Spt5 (Transcription elongation factor SPT5), Drosophila melanogaster

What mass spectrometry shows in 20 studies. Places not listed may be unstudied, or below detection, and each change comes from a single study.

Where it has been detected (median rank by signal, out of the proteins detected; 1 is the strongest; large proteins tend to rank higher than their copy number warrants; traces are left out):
- S2R+ cells — #520 of 4200 (1 study)
- S2 cells (Drosophila melanogaster with Cricket paralysis virus) — #800 of 1400 (1 study)
- preblastoderm embryo extract — #1100 of 2500 (1 study)
- testis — #1700 of 5700 (1 study)
- S2 cells — #830 of 1400 (1 study)
- embryo — #1000 of 1600 (1 study)
- prepupa — #2300 of 6900 (1 study)
- head — #2100 of 5300 (3 studies, 2000 to 2800)
- larva — #2900 of 5100 (2 studies, 2400 to 3400)

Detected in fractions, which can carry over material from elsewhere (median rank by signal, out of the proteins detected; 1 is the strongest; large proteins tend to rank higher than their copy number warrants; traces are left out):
- L2-4 cells, final pellet — #260 of 3300 (1 study)
- Kc167 cells, nucleus — #340 of 3600 (1 study)
- ovarian somatic cells, chromatin — #190 of 690 (1 study)
- embryo, nuclear matrix — #270 of 1300 (1 study)
- embryo, nucleus — #670 of 3600 (1 study)
- S2 cells, lipid droplets — #1200 of 4100 (1 study)

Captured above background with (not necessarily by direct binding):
- cytosolic V5-TurboID vs lacZ without TurboID — NeutrAvidin pull-downs of biotinylated proteins from fat body of Drosophila melanogaster larvae 6 h after wing imaginal disc ablation — 8.8-fold (n=3)
- cytosolic V5-TurboID vs lacZ without TurboID — NeutrAvidin pull-downs of biotinylated proteins from fat body of Drosophila melanogaster larvae 0 h after wing imaginal disc ablation — 6.3-fold (n=3)
- cytosolic V5-TurboID vs lacZ without TurboID — NeutrAvidin pull-downs of biotinylated proteins from fat body of non-ablated Drosophila melanogaster larvae, sampled at the 0 h time point — 13-fold (n=3)
- Stwl antibody pull-down vs rabbit IgG control pull-down — anti-Stwl immunoprecipitates from Drosophila Kc167 cells — 3.1-fold (n=3)
- Flag-Blanks pull-down vs untagged parental cells — anti-FLAG pull-downs from Drosophila melanogaster S2 cells — quantified only in Flag-Blanks (n=3)
- anti-RPII215 IP vs control IgG IP, untreated cells — immunoprecipitates from Drosophila melanogaster S2 cells — 2.4-fold (n=6)
- anti-RPII215 IP from UV-irradiated cells vs control IgG IP — immunoprecipitates from Drosophila melanogaster S2 cells — 2.6-fold (n=6)